Lysosome membrane protein 2 isoform X1 (scarb2b) in Danio rerio [A0A2R8Q7M1]

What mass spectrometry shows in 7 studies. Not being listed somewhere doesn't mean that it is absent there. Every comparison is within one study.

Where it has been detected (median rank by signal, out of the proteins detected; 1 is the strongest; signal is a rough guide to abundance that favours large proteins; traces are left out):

- liver — rank 220 of 3000 (2 studies, 110 to 340)
- testis — rank 380 of 1100 (1 study)
- larva — rank 1600 of 6000 (1 study)
- larval trunk — rank 1800 of 5700 (1 study)
- embryo — rank 2700 of 7700 (1 study)
- PAC2 cells — rank 2900 of 6400 (1 study)

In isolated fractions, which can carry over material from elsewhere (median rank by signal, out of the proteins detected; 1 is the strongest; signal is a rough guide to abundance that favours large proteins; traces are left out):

- skeletal muscle, mitochondria — rank 90 of 1100 (1 study)

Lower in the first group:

- day 14 (stationary phase) vs day 8 (exponential phase) [zebrafish PAC2 embryonic cell line cultured cells]: 1.8× (n=4)
- day 28 (late stationary phase) vs day 4 (early exponential phase) [zebrafish PAC2 embryonic cell line cultured cells]: 2.5× (n=3)
- day 18 (early stationary phase) vs day 7 (mid-exponential phase) [zebrafish PAC2 embryonic cell line cultured cells]: 2.9× (n=3)